Human herpesvirus 1 DNA polymerase processivity factor (UL42)

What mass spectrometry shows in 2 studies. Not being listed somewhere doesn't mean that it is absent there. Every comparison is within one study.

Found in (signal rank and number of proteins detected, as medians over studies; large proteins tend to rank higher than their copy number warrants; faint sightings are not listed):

- monocyte-derived mature dendritic cells (Homo sapiens with Human alphaherpesvirus 1): #160 of 3900 (1 study)
- monocyte-derived mature dendritic cells (Homo sapiens with Human alphaherpesvirus 2): #160 of 3900 (1 study)
- mature monocyte-derived dendritic cells (Homo sapiens with human herpesvirus 2): #170 of 3800 (1 study)
- mature monocyte-derived dendritic cells (Homo sapiens with human herpesvirus 1): #250 of 3800 (1 study)
- iPSC-derived neurons (Homo sapiens with Human alphaherpesvirus 1): #600 of 8400 (1 study)

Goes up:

- human iPSC-derived (KOLF2.1J) neurons differentiated for 21 days; HSV-1 (MOI 0.1, 5 days) vs mock infection: 35x (n=3)
- human iPSC-derived (KOLF2.1J) neurons differentiated for 21 days; HSV-1 (MOI 1, 5 days) vs mock infection: 40x (n=3)
- human iPSC-derived (KOLF2.1J) neurons differentiated for 21 days; HSV-1 (MOI 5, 5 days) vs mock infection: 27x (n=3)
- monocyte-derived mature dendritic cells generated in culture from human blood; HSV-1 infection (8 h) vs mock infection: 75x (n=3)
- monocyte-derived mature dendritic cells generated in culture from human blood; HSV-2 infection (8 h) vs mock infection: 76x (n=3)
- monocyte-derived mature dendritic cells generated in culture from human blood; HSV-2 infection (16 h) vs mock infection: 110x (n=3)